== Mus musculus B-cell receptor CD22 (Cd22) ==

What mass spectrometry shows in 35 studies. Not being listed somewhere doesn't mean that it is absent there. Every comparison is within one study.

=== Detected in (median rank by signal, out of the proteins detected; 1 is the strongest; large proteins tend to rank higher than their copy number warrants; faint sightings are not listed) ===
B cells; #380 of 6000 (3 studies, 350 to 890)
spleen B cells; #490 of 5900 (2 studies, 460 to 520)
marginal zone B cells; #820 of 4900 (1 study)
splenic marginal zone B cells; #820 of 4900 (1 study)
activated B cells; #1100 of 7800 (2 studies, 580 to 1500)
dendritic cells; #310 of 560 (1 study)
spleen; #1400 of 6100 (9 studies, middle half 1100 to 1700)
peritoneal exudate cells; #1200 of 4700 (1 study)
liver-recruited macrophages; #1400 of 4600 (1 study)
peritoneal mast cells; #1700 of 4700 (1 study)
alveolar macrophages; #2700 of 4000 (1 study)
spinal cord macrophages; #4000 of 8400 (1 study)
preosteoclasts; #3300 of 5600 (1 study)
splenic red pulp macrophages; #3600 of 6400 (1 study)
pelvis; #3600 of 6100 (1 study)
liver; #3800 of 6700 (2 studies, 3100 to 4600)
forearm bone; #3800 of 6400 (1 study)
femur; #3900 of 6200 (1 study)
CD4+ T cells; #4300 of 7100 (1 study)
cultured microglia; #4300 of 7000 (1 study)
microglia; #4500 of 7400 (1 study)
gonadal white adipocytes; #4900 of 7600 (1 study)
colon; #5700 of 8800 (1 study)

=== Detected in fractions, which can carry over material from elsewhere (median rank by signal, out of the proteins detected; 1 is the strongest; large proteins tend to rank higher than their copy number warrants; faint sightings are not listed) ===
spleen, integral membranes; #180 of 2200 (1 study)

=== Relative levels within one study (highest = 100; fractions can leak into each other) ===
spleen 100, lung 27

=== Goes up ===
primary B cells from mouse lymph nodes; MYCi361 vs untreated, both activated: 1.6-fold (n=3)
splenic CD23+ B cells from mice, purified and stimulated in vitro; TLR9 ligand added vs none, in wild-type B cells stimulated with anti-IgM and anti-CD40: 1.3-fold (n=4)
splenic CD23+ B cells from mice, purified and stimulated in vitro; TLR9 ligand added vs none, in Rock1 knockout B cells stimulated with anti-IgM and anti-CD40: 1.5-fold (n=4)
FACS-sorted blood progenitor cells from mice; GATA-2 -77 enhancer mutant vs wild type: quantified only in -77 mutant (n=3)
CD11b-positive microglia isolated from cerebrum of mice; APP NL-G-F knock-in vs wild type, 6 months old: 3.9-fold (n=3)
acutely isolated (CD11b MACS) microglia from mice; Cln3Δex7/8 homozygous vs control, at 12 months of age: 2.1-fold (n=4)
FACS-sorted microglia from brains of adult C57BL/6 mice; human P301L tau AAV vs control AAV, without prior alcohol: 2.4-fold (n=15)
spleen of C57BL/6J mice; 4 weeks vs 1 week of age: 4.6-fold (n=10)

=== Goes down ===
primary B cells from mouse lymph nodes; activated vs naive: 3.9-fold (n=3)
B cells purified from lymph nodes of adult C57BL/6 mice; anti-IgM (40 h) vs naive: 3.9-fold (n=3)
B cells purified from lymph nodes of adult C57BL/6 mice; anti-IgM + anti-CD40 (40 h) vs naive: 4.8-fold (n=3)
B cells purified from lymph nodes of adult C57BL/6 mice; anti-IgM + anti-CD40 + IL-4 (40 h) vs naive: 7.2-fold (n=3)
B cells purified from lymph nodes of adult C57BL/6 mice; anti-IgM + IL-4 (40 h) vs naive: 5.5-fold (n=3)
subcutaneous white adipose tissue of male C57BL/6J mice; cold (5 °C) vs thermoneutral (30 °C), 3 weeks: 1.9-fold (n=5)

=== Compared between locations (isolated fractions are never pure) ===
Mus musculus; pDC vs cDC2: 3.3-fold lower (n=4)
Mus musculus; thymus vs spleen: quantified only in spleen (n=3)